**SAUSA300_2401, Putative mRNA interferase YoeB in Staphylococcus aureus**

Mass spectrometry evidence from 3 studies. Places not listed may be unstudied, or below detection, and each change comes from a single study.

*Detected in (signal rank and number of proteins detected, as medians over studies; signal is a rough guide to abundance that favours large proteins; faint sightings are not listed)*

- cultured cells [#1200 of 1900 (1 study)]

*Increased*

- Staphylococcus aureus USA300 Lac (JE2) cells; 6 µM L15 (5 h) vs DMSO: 4.9× (n=4)

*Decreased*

- Staphylococcus aureus JE2 (MRSA) cultures grown on agar; growth in milk vs growth on BHI: 4.8× (n=5)
- Staphylococcus aureus JE2 (MRSA) cultures grown on agar; growth in milk vs growth on bovine serum: 2.9× (n=5)